== YPK3 Serine/threonine-protein kinase YPK3, Saccharomyces cerevisiae [P38070] ==

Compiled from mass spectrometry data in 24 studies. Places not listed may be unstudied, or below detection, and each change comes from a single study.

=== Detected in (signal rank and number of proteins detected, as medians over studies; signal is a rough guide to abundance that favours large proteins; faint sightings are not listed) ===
- cultured cells  no. 2200 of 3800 (15 studies, middle half 1800 to 2500)

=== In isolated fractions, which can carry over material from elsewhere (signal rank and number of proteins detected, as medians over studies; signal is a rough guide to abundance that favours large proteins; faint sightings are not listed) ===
- cultured cells, 78,000 g pellet  no. 240 of 2800 (1 study)
- cultured cells, 24,000 g pellet  no. 490 of 3400 (1 study)
- cultured cells, cytosol  no. 620 of 2600 (1 study)
- cultured cells, 12,000 g pellet  no. 780 of 3600 (1 study)
- cultured cells, chromatin  no. 1100 of 4300 (2 studies, 950 to 1200)

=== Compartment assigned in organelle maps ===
- cytosol  yeast cells

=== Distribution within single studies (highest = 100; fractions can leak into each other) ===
- fractions of cultured cells: carbonate-washed membranes 100, crude membranes 68, whole 42, ER membranes, Rtn1 immunoisolation 29
- fractions of cultured cells: 78,000 g pellet 100, 24,000 g pellet 43, cytosol 29, 12,000 g pellet 26, down to 6,000 g pellet 17

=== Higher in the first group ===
- 2 h recovery vs YPE growth, wild type, in Saccharomyces cerevisiae cells: 1.9× (n=3)

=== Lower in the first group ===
- tunicamycin (4 h) vs untreated, in wild-type Saccharomyces cerevisiae cells grown in SCD medium: 3.1× (n=4)
- tunicamycin (4 h) vs untreated, in rpn4 deletion cells, in wild-type Saccharomyces cerevisiae cells grown in SCD medium: 1.8× (n=4)
- 46 °C for 10 min vs 25 °C, in soluble fraction of Saccharomyces cerevisiae cultures: quantified only in 25 °C (n=3)
- 46 °C for 30 min vs 25 °C, in soluble fraction of Saccharomyces cerevisiae cultures: quantified only in 25 °C (n=3)
- ups1Δ vs wild type, in Saccharomyces cerevisiae cells grown in synthetic complete glucose medium: 1.7× (n=4)
- desiccated and rehydrated soluble fraction vs total lysate, in clarified lysate of Saccharomyces cerevisiae BY4742 cells from log-phase culture: 1.7× (n=3)
- ethanol vs glucose as carbon source, wild type, in Saccharomyces cerevisiae cells: quantified only in WT glucose (n=4)

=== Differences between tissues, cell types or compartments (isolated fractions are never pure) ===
- Elo3-isolated ER membranes vs whole cell lysate, in Saccharomyces cerevisiae cells expressing Elo3 bait grown in SCD complete medium: 1.4× higher (n=3)

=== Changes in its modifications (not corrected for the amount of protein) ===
- S105 phosphorylation (P38070): rapamycin for 1 h vs untreated, in npr1 deletion cells, in Saccharomyces cerevisiae cells grown in synthetic dextrose complete medium: 2.3× lower (n=3)
- S105 phosphorylation (P38070): nitrogen starvation vs exponential growth, wild type, in Saccharomyces cerevisiae wild-type cells grown in synthetic dextrose complete medium: 11× lower (n=6)
- S505 phosphorylation (P38070): rapamycin for 1 h vs untreated, in npr1 deletion cells, in Saccharomyces cerevisiae cells grown in synthetic dextrose complete medium: 1.5× lower (n=3)
- S505 phosphorylation (P38070): nitrogen starvation vs exponential growth, wild type, in Saccharomyces cerevisiae wild-type cells grown in synthetic dextrose complete medium: 2× lower (n=6)
- S519 phosphorylation (P38070): rapamycin for 1 h vs untreated, in npr1 deletion cells, in Saccharomyces cerevisiae cells grown in synthetic dextrose complete medium: 2.6× lower (n=3)
- S519 phosphorylation (P38070): nitrogen starvation vs exponential growth, wild type, in Saccharomyces cerevisiae wild-type cells grown in synthetic dextrose complete medium: 23× lower (n=6)
- S519 phosphorylation (P38070): starvation vs exponential growth, in Saccharomyces cerevisiae BY4741 cells: quantified only in Exponential (n=2)
- S72 phosphorylation (P38070): nitrogen starvation vs exponential growth, wild type, in Saccharomyces cerevisiae wild-type cells grown in synthetic dextrose complete medium: 8.9× lower (n=6)
- S76 phosphorylation (P38070): nitrogen starvation vs exponential growth, wild type, in Saccharomyces cerevisiae wild-type cells grown in synthetic dextrose complete medium: 8.9× lower (n=6)
- S90 phosphorylation (P38070): rapamycin for 1 h vs untreated, in npr1 deletion cells, in Saccharomyces cerevisiae cells grown in synthetic dextrose complete medium: 3× lower (n=3)
- S90 phosphorylation (P38070): PKA inhibitor vs untreated, in exponential growth, in Saccharomyces cerevisiae cells grown in SD medium: 3.5× lower (n=3)
- S90 phosphorylation (P38070): nitrogen starvation vs exponential growth, wild type, in Saccharomyces cerevisiae wild-type cells grown in synthetic dextrose complete medium: 3.1× lower (n=6)
- S90 phosphorylation (P38070): starvation vs exponential growth, in Saccharomyces cerevisiae BY4741 cells: quantified only in Exponential (n=2)
- S94 phosphorylation (P38070): rapamycin for 1 h vs untreated, in npr1 deletion cells, in Saccharomyces cerevisiae cells grown in synthetic dextrose complete medium: 2.5× lower (n=3)
- S94 phosphorylation (P38070): nitrogen starvation vs exponential growth, wild type, in Saccharomyces cerevisiae wild-type cells grown in synthetic dextrose complete medium: 3.1× lower (n=6)
- T107 phosphorylation (P38070): rapamycin for 1 h vs untreated, in npr1 deletion cells, in Saccharomyces cerevisiae cells grown in synthetic dextrose complete medium: 10× lower (n=3)
- T107 phosphorylation (P38070): nitrogen starvation vs exponential growth, wild type, in Saccharomyces cerevisiae wild-type cells grown in synthetic dextrose complete medium: 6.1× lower (n=6)
- T107 phosphorylation (P38070): starvation vs exponential growth, in Saccharomyces cerevisiae BY4741 cells: quantified only in Exponential (n=2)
- T82 phosphorylation (P38070): rapamycin for 1 h vs untreated, in npr1 deletion cells, in Saccharomyces cerevisiae cells grown in synthetic dextrose complete medium: 2.7× lower (n=3)
- T82 phosphorylation (P38070): nitrogen starvation vs exponential growth, wild type, in Saccharomyces cerevisiae wild-type cells grown in synthetic dextrose complete medium: 38× lower (n=6)